Title: BRD4 (Bromodomain containing 4) in Bos taurus

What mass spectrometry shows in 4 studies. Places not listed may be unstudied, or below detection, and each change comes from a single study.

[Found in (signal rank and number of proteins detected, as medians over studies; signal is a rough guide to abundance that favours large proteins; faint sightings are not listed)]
- testis: #1800 of 4400 (1 study)
- MDBK cells: #1600 of 3100 (1 study)
- MDBK cells (Bos taurus with Caprine alphaherpesvirus 1): #1600 of 3100 (1 study)
- anterior pituitary: #2000 of 3800 (1 study)
- arcuate nucleus: #2300 of 4300 (1 study)